# Nfatc2ip, NFATC2-interacting protein in Mus musculus

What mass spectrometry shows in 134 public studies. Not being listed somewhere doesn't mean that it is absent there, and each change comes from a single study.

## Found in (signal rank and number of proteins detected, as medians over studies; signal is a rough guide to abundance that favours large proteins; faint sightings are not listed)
• AML cells  rank 700 of 5600 (1 study)
• CGR8 cells  rank 740 of 6000 (1 study)
• pluripotent stem cells  rank 880 of 7000 (1 study)
• round spermatids  rank 1200 of 6100 (2 studies, 1000 to 1300)
• preCFU-E bone marrow progenitors  rank 1200 of 4400 (1 study)
• blastocyst  rank 1200 of 4300 (4 studies, 660 to 1300)
• preMegE bone marrow progenitors  rank 1300 of 4200 (1 study)
• spermatocytes  rank 1800 of 7000 (1 study)
• embryonic stem cells  rank 1600 of 5000 (24 studies, middle half 1200 to 2000)
• B cells  rank 1900 of 6000 (3 studies, 1300 to 2300)
• reticulocytes  rank 1200 of 2500 (1 study)
• testis  rank 2200 of 6600 (6 studies, 1500 to 2700)
• thymus  rank 2500 of 7800 (3 studies, 1900 to 4000)
• spleen T cells  rank 1600 of 3300 (1 study)
• spleen B cells  rank 2300 of 5900 (2 studies, 2200 to 2400)
• activated B cells  rank 2600 of 7800 (2 studies, 2100 to 3200)
• bone marrow pro/pre-B cells  rank 2000 of 4200 (1 study)
• CD4+ T cells  rank 2700 of 7100 (7 studies, 2000 to 4400)
• gastruloids  rank 2300 of 5000 (1 study)
• spermatogonia  rank 2800 of 7300 (1 study)
• CD8+ T cells  rank 2800 of 6700 (11 studies, middle half 2100 to 3400)
• naive CD4+ T cells  rank 1900 of 3100 (1 study)
• embryonic cerebral cortex  rank 2800 of 6200 (2 studies, 2100 to 3400)
• γδT17 cells  rank 2800 of 6100 (1 study)
• late 1-cell embryo  rank 2600 of 5200 (2 studies, 2500 to 2800)
• blood myeloid cells  rank 2800 of 6000 (1 study)
• natural killer cells  rank 2500 of 4600 (2 studies, 2400 to 2600)
• mini-oocytes  rank 3000 of 6000 (1 study)
• T cells  rank 3000 of 6100 (3 studies, 2800 to 3200)
• spleen  rank 3600 of 8100 (7 studies, 2400 to 5800)
• lineage-negative bone marrow cells  rank 2500 of 4000 (1 study)
• marginal zone B cells  rank 2800 of 4900 (1 study)
• splenic marginal zone B cells  rank 2800 of 4900 (1 study)
• late 2-cell embryo  rank 2900 of 5200 (2 studies, 2700 to 3200)
• NIH-3T3 cells  rank 3200 of 6200 (2 studies, 3100 to 3400)
• leukemia stem cells  rank 3200 of 6100 (2 studies, 2100 to 4300)
• MII oocytes  rank 3100 of 5200 (2 studies, 2800 to 3300)
• Th2 cells  rank 3600 of 7200 (2 studies, 3000 to 4200)
• cytotoxic T cells  rank 3600 of 6700 (4 studies, 3100 to 4300)
• retina  rank 3900 of 6700 (4 studies, 3500 to 4300)
• IMG microglial cells  rank 4200 of 7700 (2 studies, 3900 to 4500)
• E0771 cells  rank 3700 of 6000 (1 study)
• bone marrow-derived macrophages  rank 4300 of 8000 (2 studies, 3800 to 4900)
• activated splenocytes  rank 3500 of 5000 (1 study)
• Ba/F3 cells  rank 3700 of 5700 (1 study)
• blood progenitor cells  rank 4600 of 8300 (1 study)
• lung  rank 4000 of 6300 (1 study)
• astrocytes  rank 3800 of 5500 (1 study)
• microglia  rank 4300 of 7000 (3 studies, 4000 to 4900)
• B16-F10 cells  rank 4500 of 7400 (1 study)
• RAW264.7 cells  rank 4100 of 6200 (1 study)
• glomerulus  rank 4200 of 6300 (1 study)
• spinal cord stem cell cultures  rank 4700 of 7700 (1 study)
• mast cells  rank 4400 of 6600 (1 study)
• spinal cord macrophages  rank 5000 of 8400 (1 study)
• kidney  rank 4700 of 6800 (1 study)
• peritoneal macrophages  rank 4700 of 6800 (1 study)
• glomeruli  rank 6600 of 9700 (1 study)

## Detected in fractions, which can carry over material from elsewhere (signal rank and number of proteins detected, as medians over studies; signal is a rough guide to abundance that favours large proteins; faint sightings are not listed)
• early differentiated embryonic stem cells, chromatin  rank 840 of 4200 (1 study)
• embryonic stem cells, chromatin  rank 830 of 3400 (4 studies, 310 to 1500)
• embryonic stem cells, nuclear extract  rank 1100 of 3800 (1 study)
• embryonic stem cells, nucleus  rank 1600 of 6700 (1 study)
• bone marrow, cytoplasm  rank 1900 of 7300 (1 study)

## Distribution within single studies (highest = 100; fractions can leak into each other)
• blastocyst 100, morula 30, late 1-cell embryo 15, 8-cell embryo 12, down to 4-cell embryo 8
• microglia 100, BV-2 cells 14

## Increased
• blastocyst vs full-grown oocyte [blastocysts from C57BL/6J female x PWK/PhJ male mice, cultured in vitro from 8-cell embryos vs full-grown oocytes of C57BL/6J female mice]: quantified only in Blastocyst (n=2)
• FOXO inhibitor vs none, both under mTOR inhibitor for 5 days [single pre-implantation mouse embryos]: 2x (n=4)
• 2i + LIF medium vs serum + LIF medium [chromatin purified by SPACE from 46C mouse embryonic stem cells]: 4.5x (n=2)
• 2i + LIF medium vs serum + LIF medium [46C mouse embryonic stem cells]: 2.6x (n=2)
• morula vs 8-cell embryo [mouse oocytes and preimplantation embryos]: 2.4x (n=3)
• retinoic acid (36 h) vs untreated [in vitro cultured undifferentiated spermatogonia from mouse testis]: 1.4x (n=3)

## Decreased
• LPS + IL-4 stimulation vs naive [primary B cells from mouse lymph nodes, activated in culture]: 2.5x (n=3)
• activated vs naive [primary B cells from mouse lymph nodes]: 1.8x (n=3)
• LPS and IL-4 (24 h) vs naive [CD19+ B cells sorted from lymph nodes of adult C57BL/6 mice]: 1.9x (n=3)
• TLR9 ligand added vs none, in wild-type B cells stimulated with anti-IgM and anti-CD40 [splenic CD23+ B cells from mice, purified and stimulated in vitro]: 1.5x (n=4)
• TLR9 ligand added vs none, in Rock1 knockout B cells stimulated with anti-IgM and anti-CD40 [splenic CD23+ B cells from mice, purified and stimulated in vitro]: 1.6x (n=4)
• anti-CD40 (40 h) vs naive [B cells purified from lymph nodes of adult C57BL/6 mice]: 1.5x (n=3)
• anti-CD40 + IL-4 (40 h) vs naive [B cells purified from lymph nodes of adult C57BL/6 mice]: 2.4x (n=3)
• anti-IgM (40 h) vs naive [B cells purified from lymph nodes of adult C57BL/6 mice]: 2x (n=3)
• anti-IgM + anti-CD40 (40 h) vs naive [B cells purified from lymph nodes of adult C57BL/6 mice]: 1.9x (n=3); this study has 2 more such comparisons
• mTOR inhibitor (5 days) vs normal E4.5 [single pre-implantation mouse embryos]: 2.7x (n=4)
• Compound 27 Elovl1 inhibitor (5 days) vs vehicle [cytoplasmic fraction of bone marrow cells from INR leukemic mice co-cultured with bone marrow endothelial cells]: 1.7x (n=3)
• leukemia with heterozygous mutant IL7R vs control pro/pre-B cells [sorted CD45-intermediate B220-intermediate IgM-negative pro- and pre-B cell precursors from bone marrow of mice]: 2x (n=3)
• leukemia with homozygous mutant IL7R vs control pro/pre-B cells [sorted CD45-intermediate B220-intermediate IgM-negative pro- and pre-B cell precursors from bone marrow of mice]: 2.3x (n=3)
• CD3/CD28 activation for 48 h vs non-stimulated, empty vector [primary CD4+ T cells from mice transduced with an empty vector]: 1.6x (n=4)
• CD3/CD28 stimulation for 48 h vs not stimulated, Foxk1 knockout [CD8+ T cells from wild-type mice]: 2.1x (n=4)
• 24 h of epiblast-like cell induction vs untreated [mouse embryonic stem cells (E14TG2a) differentiated towards epiblast-like cells]: 1.9x (n=4)
• 48 h of epiblast-like cell induction vs untreated [mouse embryonic stem cells (E14TG2a) differentiated towards epiblast-like cells]: 4.6x (n=4)
• 72 h of epiblast-like cell induction vs untreated [mouse embryonic stem cells (E14TG2a) differentiated towards epiblast-like cells]: 6.1x (n=4)
• serum/LIF steady state vs 2iL ground state [mouse E14Tg2a embryonic stem cells]: 2x (n=3)
• epiblast-like stem cells (72 h) vs 2iL ground state [mouse E14Tg2a embryonic stem cells]: 5.7x (n=3)
• 2iL to serum/LIF for 3 days vs 2iL [mouse E14Tg2a embryonic stem cells]: 3.8x (n=3)
• 2iL to serum/LIF for 7 days vs 2iL [mouse E14Tg2a embryonic stem cells]: 3.9x (n=3); this study has 3 more such comparisons
• XO vs XX wild type [female 1.8 XX mouse embryonic stem cells]: 1.8x (n=6)
• epiblast-like cells (48 h differentiation) vs naive embryonic stem cells, both wild type [epiblast-like cells differentiated for 48 h from mouse J1 embryonic stem cells vs naive mouse J1 embryonic stem cells cultured in 2i/LIF]: 2.1x (n=3)
• 48 h vs 0 h [mouse embryonic stem cell-derived gastruloids]: 1.9x (n=3)
• 72 h vs 0 h [mouse embryonic stem cell-derived gastruloids]: 3.4x (n=3)
• 96 h vs 0 h [mouse embryonic stem cell-derived gastruloids]: 3.9x (n=3)
• 120 h vs 0 h [mouse embryonic stem cell-derived gastruloids]: 4.1x (n=3)
• 4 weeks vs 1 week of age [kidney of C57BL/6J mice]: 1.9x (n=10)
• 32 °C vs 37 °C, both in 350 mOsm/l medium [quiescent primary lung fibroblasts from mice, grown to confluence in culture]: 1.5x (n=2)
• 24 h activation with anti-CD3/CD28 vs resting, young mice [naive CD4+ T cells purified from spleens of mice]: 1.9x (n=3)
• postnatal day 5 vs day 2 [oocytes isolated from mouse ovaries]: 1.7x (n=6)
• IFN-γ activation vs resting [phagosomes isolated from RAW264.7 mouse macrophages]: 2.3x (n=3)
• cold (5 °C) vs thermoneutral (30 °C), 3 weeks [subcutaneous white adipose tissue of male C57BL/6J mice]: 2x (n=5)

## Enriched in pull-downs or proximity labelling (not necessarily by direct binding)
• HA-IKZF1 wild-type pull-down vs control cells pull-down [anti-HA pull-downs from mouse B3 pre-B cells]: quantified only in IKZF1 wild type (n=3)
• CBX1 reader-BASU pull-down vs nuclear BASU alone [streptavidin pull-downs of nuclear lysates from mouse embryonic stem cells expressing BASU-tagged constructs]: 2.4x (n=4)
• wild-type Morc3-3xFLAG rescue pull-down vs untagged control pull-down [anti-FLAG pull-downs from crosslinked chromatin of mouse embryonic stem cells]: quantified only in Morc3 wt rescue (n=3)
• wild-type HDAC1-Flag pull-down vs no-rescue control pull-down [anti-FLAG pull-downs from Hdac1/2 double-knockout mouse embryonic stem cells]: 3x (n=4)

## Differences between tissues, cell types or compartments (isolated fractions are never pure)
• BFP-positive vs reporter-negative cells [FACS-sorted cells from mouse embryonic stem cell-derived gastruloids]: 12x higher (n=3)
• nucleus vs whole cell input [mouse neural stem cells]: 1.7x lower (n=4)
• nucleus vs cytosol [mouse neural stem cells]: 1.6x lower (n=4)

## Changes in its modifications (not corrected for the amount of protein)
• S79 phosphorylation (O09130): BVD-523 vs no inhibitor, Erk1 R84S, day 3 [mouse NIH3T3 cell clones stably expressing human Erk1]: 9.3x higher (n=3)
• S81 phosphorylation (O09130): BVD-523 vs no inhibitor, Erk1 R84S, day 3 [mouse NIH3T3 cell clones stably expressing human Erk1]: 9.3x higher (n=3)
• S83 phosphorylation (O09130): BVD-523 vs no inhibitor, Erk1 R84S, day 3 [mouse NIH3T3 cell clones stably expressing human Erk1]: 12x higher (n=3)
• T239 phosphorylation (O09130): 30 min of epiblast-like cell induction vs untreated [mouse embryonic stem cells (E14TG2a) differentiated towards epiblast-like cells]: quantified only in 30 min (n=4)